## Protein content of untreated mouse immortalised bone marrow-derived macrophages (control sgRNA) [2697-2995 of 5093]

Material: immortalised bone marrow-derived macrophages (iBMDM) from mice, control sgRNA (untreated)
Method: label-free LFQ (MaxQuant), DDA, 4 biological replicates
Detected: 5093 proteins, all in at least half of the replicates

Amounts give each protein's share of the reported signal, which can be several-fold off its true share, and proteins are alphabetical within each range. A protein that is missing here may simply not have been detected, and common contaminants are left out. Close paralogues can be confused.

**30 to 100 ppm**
Aacs [Q9D2R0]
Abcd3 [P55096]
Abhd11 [Q8K4F5]
Acad9 [Q8JZN5]
Acadsb [Q9DBL1]
Adcy7 [P51829]
Add1 [Q9QYC0]
Aim2 [Q91VJ1]
Akap10 [O88845]
Amot [Q8VHG2]
Anapc2 [Q8BZQ7]
Ano6 [Q6P9J9]
Ap1b1 [O35643]
Ap2m1 [P84091]
Arap1 [Q4LDD4]
Arap3 [Q8R5G7]
Arfgef1 [G3X9K3]
Arhgap30 [Q640N3]
Arid2 [E9Q7E2]
Asb3 [Q9WV72]
Ascc3 [E9PZJ8]
Ash2l [Q91X20]
Aspscr1 [Q8VBT9]
Atp5mf [P56135]
Aurka [P97477]
Aurkb [O70126]
B4galt1 [P15535]
Bltp3b [A2RSJ4]
Brd3 [Q8K2F0]
Brd7 [O88665]
Btf3l4 [Q9CQH7]
Camk1 [Q91YS8]
Carhsp1 [Q9CR86]
Carm1 [Q9WVG6]
Cbl [P22682]
Cbr4 [Q91VT4]
Cbx1 [P83917]
Cc2d1b [Q8BRN9]
Ccdc9 [Q8VC31]
Ccdc97 [Q9DBT3]
Ccnd1 [P25322]
Cd99 [Q8VCN6]
Cdc37l1 [Q9CZP7]
Cdca5 [Q9CPY3]
Cdca7 [Q9D0M2]
Cdca8 [Q8BHX3]
Celf1 [P28659]
Cep43 [Q66JX5]
Ciapin1 [Q8WTY4]
Clpx [Q9JHS4]
Commd9 [Q8K2Q0]
Cops5 [O35864]
Cops7a [Q9CZ04]
Copz1 [P61924]
Csnk1a1 [Q8BK63]
Csnk1g2 [Q8BVP5]
Cstf3 [Q99LI7]
Ctdspl2 [Q8BG15]
Ctr9 [Q62018]
Cul5 [Q9D5V5]
Cxxc1 [Q9CWW7]
Cyth4 [Q80YW0]
Dctn4 [Q8CBY8]
Ddx10 [Q80Y44]
Ddx54 [Q8K4L0]
Def6 [Q8C2K1]
Dennd4b [Q3U1Y4]
Dguok [Q9QX60]
Dhx58 [Q99J87]
Diaph2 [O70566]
Dnph1 [Q80VJ3]
Dock1 [Q8BUR4]
Dock11 [A2AF47]
Dpy19l1 [A6X919]
Dtd1 [Q9DD18]
Ehmt2 [Q9Z148]
Eif2s3y [Q9Z0N2]
Elp2 [Q91WG4]
Endog [O08600]
Ensa [P60840]
Eogt [Q8BYW9]
Ep300 [B2RWS6]
Eral1 [Q9CZU4]
Ero1b [Q8R2E9]
Ethe1 [Q9DCM0]
Exoc7 [O35250]
Exoc8 [Q6PGF7]
Exosc6 [Q8BTW3]
Faim [Q9WUD8]
Fkbp15 [Q6P9Q6]
Fkbp8 [O35465]
Fli1 [P26323]
Fmc1 [Q9CR13]
Fmr1 [P35922]
Fn1 [P11276]
Fnta [Q61239]
Fuca1 [Q99LJ1]
Gaa [P70699]
Gabpa [Q00422]
Gak [Q99KY4]
Gatad2a [Q8CHY6]
Gatad2b [Q8VHR5]
Gba1 [P17439]
Gbf1 [Q6DFZ1]
Get4 [Q9D1H7]
Gins4 [Q99LZ3]
Gmds [Q8K0C9]
Gng2 [P63213]
Gphn [Q8BUV3]
Gss [P51855]
Gtf3a [Q8VHT7]
Gyg1 [Q9R062]
H6pd [Q8CFX1]
Haus5 [Q9D786]
Hax1 [O35387]
Hdac4 [Q6NZM9]
Hint2 [Q9D0S9]
Hip1r [Q9JKY5]
Hook3 [Q8BUK6]
Ifrd1 [P19182]
Igsf8 [Q8R366]
Ilkap [Q8R0F6]
Impa1 [O55023]
Impa2 [Q91UZ5]
Isy1 [Q69ZQ2]
Itgax [Q9QXH4]
Kat8 [Q9D1P2]
Khdc4 [Q3TCX3]
Kif15 [Q6P9L6]
Lancl1 [O89112]
Larp4 [Q8BWW4]
Ldlr [P35951]
Leng8 [Q8CBY3]
Lsm2 [O35900]
Ltn1 [Q6A009]
Luzp1 [Q8R4U7]
Lzic [Q8K3C3]
Mafk [Q61827]
Man2b2 [O54782]
Marf1 [Q8BJ34]
Mau2 [Q9D2X5]
Mcat [Q8R3F5]
Mccc2 [Q3ULD5]
Me1 [P06801]
Med1 [Q925J9]
Med23 [Q80YQ2]
Med4 [Q9CQA5]
Mesd [Q9ERE7]
Mettl13 [Q91YR5]
Mgat1 [P27808]
Mid1ip1 [Q9CQ20]
Mitd1 [Q8VDV8]
Mlkl [Q9D2Y4]
Mmtag2 [Q99LX5]
Mnat1 [P51949]
Mpst [Q99J99]
Mrpl28 [Q9D1B9]
Mrpl46 [Q9EQI8]
Mrps18b [Q99N84]
Mrps33 [Q9D2R8]
Mrps6 [P58064]
Msh6 [P54276]
Naa35 [Q6PHQ8]
Ncor1 [Q60974]
Ncor2 [Q9WU42]
Ndufa5 [Q9CPP6]
Nelfa [Q8BG30]
Nf1 [Q04690]
Nfic [P70255]
Nit2 [Q9JHW2]
Nkiras2 [Q9CR56]
Notch2 [O35516]
Nqo1 [Q64669]
Ntpcr [Q9CQA9]
Nufip1 [Q9QXX8]
Nup85 [Q8R480]
Oga [Q9EQQ9]
Otud4 [B2RRE7]
Papss1 [Q60967]
Pcyox1 [Q9CQF9]
Pdcd5 [P56812]
Pdk1 [Q8BFP9]
Pdp2 [Q504M2]
Pex19 [Q8VCI5]
Phf14 [Q9D4H9]
Pi4k2a [Q2TBE6]
Pias1 [O88907]
Plcb3 [P51432]
Plxna1 [P70206]
Pnkp [Q9JLV6]
Poglut3 [G5E897]
Polr3e [Q9CZT4]
Pop4 [Q9CR08]
Pphln1 [Q8K2H1]
Ppp2r1b [Q7TNP2]
Ppt2 [O35448]
Prag1 [Q571I4]
Prkar2a [P12367]
Prmt6 [Q6NZB1]
Prp4k [Q61136]
Prrc2b [Q7TPM1]
Psd4 [Q8BLR5]
Ptpn2 [Q06180]
Pym1 [Q8CHP5]
Qsox2 [Q3TMX7]
Rab35 [Q6PHN9]
Rab8b [P61028]
Rabep2 [Q91WG2]
Rabgef1 [Q9JM13]
Ralgapb [Q8BQZ4]
Rfc1 [P35601]
Rimoc1 [Q8BR90]
Riok2 [Q9CQS5]
Ripk2 [P58801]
Rnaseh2c [Q9CQ18]
Rnasel [Q05921]
Rnf2 [Q9CQJ4]
Rnf20 [Q5DTM8]
Rock1 [P70335]
Rock2 [P70336]
Rps6kb1 [Q8BSK8]
Rrp15 [Q9CYX7]
Rsbn1 [Q80T69]
RtcA [Q9D7H3]
Rufy1 [Q8BIJ7]
Sarnp [Q9D1J3]
Sec16a [E9QAT4]
Sema4d [O09126]
Senp1 [P59110]
Setd3 [Q91WC0]
Sfxn3 [Q91V61]
Sh3bgrl2 [Q8BG73]
Shc1 [P98083]
Sike1 [Q9CPR7]
Skic2 [Q6NZR5]
Skic3 [F8VPK0]
Slc25a46 [Q9CQS4]
Slc4a7 [Q8BTY2]
Slu7 [Q8BHJ9]
Smarcb1 [Q9Z0H3]
Spen [Q62504]
Spg21 [Q9CQC8]
Spi1 [P17433]
Spr [Q64105]
Spred1 [Q924S8]
Sqle [P52019]
Stard4 [Q99JV5]
Stk4 [Q9JI11]
Strip1 [Q8C079]
Surf4 [Q64310]
Svil [Q8K4L3]
Syne1 [Q6ZWR6]
Taco1 [Q8K0Z7]
Tbcc [Q8VCN9]
Tcea1 [P10711]
Tex30 [Q3TUU5]
Thyn1 [Q91YJ3]
Timm9 [Q9WV98]
Tjp2 [Q9Z0U1]
Tlk2 [O55047]
Tmed4 [Q8R1V4]
Tmub1 [Q9JMG3]
Tmx1 [Q8VBT0]
Tnfaip8 [Q921Z5]
Trmt11 [Q9CWH5]
Tsg101 [Q61187]
Tubgcp2 [Q921G8]
Txndc9 [Q9CQ79]
Uap1 [Q91YN5]
Ube2l6 [Q9QZU9]
Ube3a [O08759]
Ube4b [Q9ES00]
Upf2 [A2AT37]
Uqcc1 [Q9CWU6]
Uqcrh [P99028]
Urod [P70697]
Vcl [Q64727]
Virma [A2AIV2]
Vps13b [Q80TY5]
Vps16 [Q920Q4]
Vps41 [Q5KU39]
Vps45 [P97390]
Vps51 [Q3UVL4]
Vps53 [Q8CCB4]
Vps72 [Q62481]
Washc2 [Q6PGL7]
Wdfy2 [Q8BUB4]
Wdr26 [Q8C6G8]
Wdr6 [Q99ME2]
Wdr81 [Q5ND34]
Wdr91 [Q7TMQ7]
Xab2 [Q9DCD2]
Xpnpep3 [B7ZMP1]
Xpot [Q9CRT8]
Zfx [P17012]
Zmiz2 [Q8CIE2]
Znf281 [Q99LI5]
Znf622 [Q91VY9]
Zpr1 [Q62384]